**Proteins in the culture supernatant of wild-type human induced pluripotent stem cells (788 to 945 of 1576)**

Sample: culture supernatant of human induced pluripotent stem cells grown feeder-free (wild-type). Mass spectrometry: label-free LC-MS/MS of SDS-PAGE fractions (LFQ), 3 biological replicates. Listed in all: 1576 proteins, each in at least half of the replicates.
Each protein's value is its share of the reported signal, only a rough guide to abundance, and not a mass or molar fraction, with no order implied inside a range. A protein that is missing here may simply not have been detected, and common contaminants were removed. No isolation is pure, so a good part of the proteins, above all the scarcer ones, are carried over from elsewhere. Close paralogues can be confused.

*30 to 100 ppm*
Gene	Protein id	Description	Known location
ACTR1A	P61163	Alpha-centractin	cytoplasm and cytoskeleton
AFM	P43652	Afamin	secreted
AIFM1	O95831	Apoptosis-inducing factor 1, mitochondrial	mitochondrion and cytoplasm
AP1B1	Q10567	AP-1 complex subunit beta-1	Golgi and cytoplasmic vesicle
ATIC	P31939	Bifunctional purine biosynthesis protein ATIC	cytoplasm and cytosol
ATP1B3	P54709	Sodium/potassium-transporting ATPase subunit beta-3	apical cell membrane and basolateral cell membrane
ATP5F1B	P06576	ATP synthase F(1) complex subunit beta, mitochondrial	mitochondrion
B4DKV4	B4DKV4	cDNA FLJ60647, highly similar to Keratin, type II cytoskeletal 6B	
BLVRA	P53004	Biliverdin reductase A	cytoplasm and cytosol
C1S	P09871	Complement C1s subcomponent	secreted and cell surface
CAPN1	P07384	Calpain-1 catalytic subunit	cytoplasm and cell membrane
CLTA	P09496	Clathrin light chain A	cytoplasmic vesicle membrane and membrane
CNBP	P62633	CCHC-type zinc finger nucleic acid binding protein	nucleus and cytoplasm
CTSL	P07711	Procathepsin L	lysosome and apical cell membrane
CYTL1	Q9NRR1	Cytokine-like protein 1	secreted
DDX6	P26196	Probable ATP-dependent RNA helicase DDX6	cytoplasm and p-body
DTD1	Q8TEA8	D-aminoacyl-tRNA deacylase 1	nucleus and cytoplasm
DYNC1H1	Q14204	Cytoplasmic dynein 1 heavy chain 1	cytoplasm and cytoskeleton
EEA1	Q15075	Early endosome antigen 1	cytoplasm and early endosome membrane
EIF3E	P60228	Eukaryotic translation initiation factor 3 subunit E	cytoplasm and nucleus
EIF3K	Q9UBQ5	Eukaryotic translation initiation factor 3 subunit K	nucleus and cytoplasm
EIF4A2	Q14240	Eukaryotic initiation factor 4A-II	
ENPP2	Q13822	Autotaxin	secreted
FABP3	P05413	Fatty acid-binding protein, heart	cytoplasm
FUCA2	Q9BTY2	Plasma alpha-L-fucosidase	secreted
FZD7/FZD2	O75084	Frizzled-7	cell membrane and endosome membrane
G3BP2	Q9UN86	Ras GTPase-activating protein-binding protein 2	cytoplasm and stress granule
GALNT2	Q10471	Polypeptide N-acetylgalactosaminyltransferase 2	Golgi and secreted
GARS1	P41250	Glycine--tRNA ligase	cytoplasm and cell projection
GART	P22102	Trifunctional purine biosynthetic protein adenosine-3	
GNPNAT1	Q96EK6	Glucosamine 6-phosphate N-acetyltransferase	Golgi and endosome membrane
H1-5	P16401	Histone H1.5	nucleus and chromosome
H2AZ2/H2AZ1	Q71UI9	Histone H2A.V	nucleus and chromosome
HLA-C	P10321	HLA class I histocompatibility antigen, C alpha chain	cell membrane and endoplasmic reticulum
HNRNPH3	P31942	Heterogeneous nuclear ribonucleoprotein H3	nucleus
HNRNPM	P52272	Heterogeneous nuclear ribonucleoprotein M	nucleus and nucleolus
HNRNPR	O43390	Heterogeneous nuclear ribonucleoprotein R	nucleus and microsome
ISYNA1	Q9NPH2	Inositol-3-phosphate synthase 1	cytoplasm
KPNA4	O00629	Importin subunit alpha-3	cytoplasm and nucleus
LAMC2	Q13753	Laminin subunit gamma-2	secreted and extracellular space
LFNG	Q8NES3	Beta-1,3-N-acetylglucosaminyltransferase lunatic fringe	Golgi
LGMN	Q99538	Legumain	lysosome
LSM8	O95777	U6 snRNA-associated Sm-like protein LSm8	nucleus
MARCKS	P29966	Myristoylated alanine-rich C-kinase substrate	cell membrane and cytoplasm
MINPP1	Q9UNW1	Multiple inositol polyphosphate phosphatase 1	endoplasmic reticulum and secreted
MUC16	Q8WXI7	Mucin-16	cell membrane and secreted
NAMPT	P43490	Nicotinamide phosphoribosyltransferase	nucleus and cytoplasm
NAXE	Q8NCW5	NAD(P)H-hydrate epimerase	mitochondrion and secreted
NIF3L1	Q9GZT8	NIF3-like protein 1	cytoplasm and nucleus
NUCKS1	Q9H1E3	Nuclear ubiquitous casein and cyclin-dependent kinase substrate 1	nucleus and chromosome
PABPN1/BCL2L2	Q86U42	Polyadenylate-binding protein 2	nucleus and cytoplasm
PCNP	Q8WW12	PEST proteolytic signal-containing nuclear protein	nucleus
PGP	A6NDG6	Glycerol-3-phosphate phosphatase	
PIN4	Q9Y237	Peptidyl-prolyl cis-trans isomerase NIMA-interacting 4	nucleus and nucleolus
PRDX3	P30048	Thioredoxin-dependent peroxide reductase, mitochondrial	mitochondrion and cytoplasm
PYCARD	Q9ULZ3	Apoptosis-associated speck-like protein containing a CARD	cytoplasm and inflammasome
PYGL	P06737	Glycogen phosphorylase, liver form	cytoplasm and cytosol
RBM12	Q9NTZ6	RNA-binding protein 12	nucleus
RBM25	P49756	RNA-binding protein 25	nucleus and cytoplasm
REXO2	Q9Y3B8	Oligoribonuclease, mitochondrial	mitochondrion and cytoplasm
RPL23A	P62750	Large ribosomal subunit protein uL23	cytoplasm and nucleus
RPL28	P46779	Large ribosomal subunit protein eL28	cytoplasm
RPL29	P47914	Large ribosomal subunit protein eL29	cytoplasm
RPL34	P49207	Large ribosomal subunit protein eL34	cytoplasm and cytosol
RPS29	P62273	Small ribosomal subunit protein uS14	cytoplasm and cytosol
RRM2	P31350	Ribonucleoside-diphosphate reductase subunit M2	cytoplasm and nucleus
SEC22B	O75396	Vesicle-trafficking protein SEC22b	endoplasmic reticulum and Golgi
SEPTIN7	Q16181	Septin-7	cytoplasm and chromosome
SERPINI1	Q99574	Neuroserpin	secreted and cytoplasmic vesicle
SF3B5	Q9BWJ5	Splicing factor 3B subunit 5	nucleus
SF3B6	Q9Y3B4	Splicing factor 3B subunit 6	nucleus
SNRPG/SNRPGP15	P62308	Small nuclear ribonucleoprotein G	cytoplasm and cytosol
SRI	P30626	Sorcin	cytoplasm and sarcoplasmic reticulum membrane
SRSF3	P84103	Serine/arginine-rich splicing factor 3	nucleus and cytoplasm
STAU1	O95793	Double-stranded RNA-binding protein Staufen homolog 1	cytoplasm and rough endoplasmic reticulum
SUPT5H	O00267	Transcription elongation factor SPT5	nucleus
TCEA1	P23193	Transcription elongation factor A protein 1	nucleus
TIAL1	Q01085	Nucleolysin TIAR	nucleus and cytoplasm
TIMM13	Q9Y5L4	Mitochondrial import inner membrane translocase subunit Tim13	mitochondrion
TP53I3	Q53FA7	Quinone oxidoreductase PIG3	
UROD	P06132	Uroporphyrinogen decarboxylase	cytoplasm and cytosol
USP14	P54578	Ubiquitin carboxyl-terminal hydrolase 14	cytoplasm and cell membrane
VAPA	Q9P0L0	Vesicle-associated membrane protein-associated protein A	endoplasmic reticulum and cell membrane
VASP	P50552	Vasodilator-stimulated phosphoprotein	cytoplasm and cytoskeleton
ZYX	Q15942	Zyxin	cytoplasm and cytoskeleton

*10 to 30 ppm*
Gene	Accession	Protein	Known location
ADI1	Q9BV57	Acireductone dioxygenase	cytoplasm and nucleus
ADM	P35318	Pro-adrenomedullin	secreted
AKAP12	Q02952	A-kinase anchor protein 12	cytoplasm and cell cortex
ARPC5	O15511	Actin-related protein 2/3 complex subunit 5	cytoplasm and cytoskeleton
AXL	P30530	Tyrosine-protein kinase receptor UFO	cell membrane
B3GNT7	Q8NFL0	UDP-GlcNAc:betaGal beta-1,3-N-acetylglucosaminyltransferase 7	Golgi
B4GALT4	O60513	Beta-1,4-galactosyltransferase 4	Golgi and secreted
CA11	O75493	Carbonic anhydrase-related protein 11	secreted
CARS1	P49589	Cysteine--tRNA ligase, cytoplasmic	cytoplasm
CCAR2	Q8N163	Cell cycle and apoptosis regulator protein 2	nucleus and cytoplasm
CDC73	Q6P1J9	Parafibromin	nucleus
CDH4	P55283	Cadherin-4	cell membrane
CKAP5	Q14008	Cytoskeleton-associated protein 5	cytoplasm and cytoskeleton
COPB2	P35606	Coatomer subunit beta'	cytoplasm and cytosol
COPS6	Q7L5N1	COP9 signalosome complex subunit 6	nucleus and cytoplasm
CSNK2B	P67870	Casein kinase II subunit beta	nucleus
DCTPP1	Q9H773	dCTP pyrophosphatase 1	mitochondrion and nucleus
DDX46	Q7L014	Probable ATP-dependent RNA helicase DDX46	nucleus and cajal body
DIABLO	Q9NR28	Diablo IAP-binding mitochondrial protein	mitochondrion and cytoplasm
DNASE2	O00115	Deoxyribonuclease-2-alpha	lysosome
DPPA4	Q7L190	Developmental pluripotency-associated protein 4	nucleus
EDARADD	L0R849	phosphopyruvate hydratase	
ELOB	Q15370	Elongin-B	nucleus
ENY2	Q9NPA8	Transcription and mRNA export factor ENY2	nucleus and nucleoplasm
GNAI3	P08754	Guanine nucleotide-binding protein G(i) subunit alpha-3	cytoplasm and cell membrane
HSPA9	P38646	Stress-70 protein, mitochondrial	mitochondrion and nucleus
IMPA1	P29218	Inositol monophosphatase 1	cytoplasm
ISG15	P05161	Ubiquitin-like protein ISG15	cytoplasm and secreted
ISOC1	Q96CN7	Isochorismatase domain-containing protein 1	
JUP	P14923	Junction plakoglobin	cell junction and adherens junction
LGALS3	P17931	Galectin-3	cytoplasm and nucleus
LIN7C	Q9NUP9	Protein lin-7 homolog C	cell membrane and basolateral cell membrane
MAP1LC3B/MAP1LC3B2	Q9GZQ8	Microtubule-associated protein 1 light chain 3 beta	cytoplasmic vesicle and autophagosome membrane
MAPK1	P28482	Mitogen-activated protein kinase 1	cytoplasm and cytoskeleton
MEGF10	Q96KG7	Multiple epidermal growth factor-like domains protein 10	cell membrane and cell projection
MYDGF	Q969H8	Myeloid-derived growth factor	secreted and endoplasmic reticulum
MYG1	Q9HB07	MYG1 exonuclease	nucleus and nucleoplasm
NAA50	Q9GZZ1	N-alpha-acetyltransferase 50	cytoplasm and nucleus
NAPA	P54920	Alpha-soluble NSF attachment protein	cell membrane
NECTIN2	Q92692	Nectin-2	cell membrane
NEO1	Q92859	Neogenin	cell membrane
NUDT1	P36639	Oxidized purine nucleoside triphosphate hydrolase	cytoplasm and cytosol
ORM1	P02763	Alpha-1-acid glycoprotein 1	secreted
PAFAH1B3	Q15102	Platelet-activating factor acetylhydrolase IB subunit alpha1	cytoplasm
PAIP1	Q9H074	Polyadenylate-binding protein-interacting protein 1	cytoplasm
PFDN4	Q9NQP4	Prefoldin subunit 4	nucleus and cytoplasm
PLCB3	Q01970	1-phosphatidylinositol 4,5-bisphosphate phosphodiesterase beta-3	cytoplasm and membrane
PPIL1	Q9Y3C6	Peptidyl-prolyl cis-trans isomerase-like 1	nucleus
PPP1CC	P36873	Serine/threonine-protein phosphatase PP1-gamma catalytic subunit	cytoplasm and nucleus
PPP4C	P60510	Serine/threonine-protein phosphatase 4 catalytic subunit	cytoplasm and nucleus
PROM1	O43490	Prominin-1	apical cell membrane and cell projection
PRRC2C	Q9Y520	Protein PRRC2C	cytoplasm and stress granule
PSMD1	Q99460	26S proteasome non-ATPase regulatory subunit 1	
PSMD2	Q13200	26S proteasome non-ATPase regulatory subunit 2	
PTN	P21246	Pleiotrophin	secreted
PTPRJ	Q12913	Receptor-type tyrosine-protein phosphatase eta	cell membrane and cell projection
RAB14	P61106	Ras-related protein Rab-14	recycling endosome and early endosome membrane
RANBP2	P49792	E3 SUMO-protein ligase RanBP2	nucleus and nuclear pore complex
RAP1B/RAP1BL	P61224	Ras-related protein Rap-1b	cell membrane and cytoplasm
RHOA/RHOC	P61586	Transforming protein RhoA	cell membrane and cytoplasm
RNPEP	Q9H4A4	Aminopeptidase B	secreted
RPL19	P84098	Large ribosomal subunit protein eL19	cytoplasm
RPL38	P63173	Large ribosomal subunit protein eL38	cytoplasm
SEC13	P55735	Protein SEC13 homolog	cytoplasmic vesicle and copii-coated vesicle membrane
SF3B4	Q15427	Splicing factor 3B subunit 4	nucleus
SLC7A5	Q01650	Large neutral amino acids transporter small subunit 1	apical cell membrane and cell membrane
SPOCK1	Q08629	Testican-1	secreted and extracellular space
SSBP1	Q04837	Single-stranded DNA-binding protein, mitochondrial	mitochondrion
TCN2	P20062	Transcobalamin-2	secreted
TGFB1	P01137	Transforming growth factor beta-1 proprotein	secreted and extracellular space
TIMP4	Q99727	Metalloproteinase inhibitor 4	secreted
VASN	Q6EMK4	Vasorin	membrane and secreted
WIF1	Q9Y5W5	Wnt inhibitory factor 1	secreted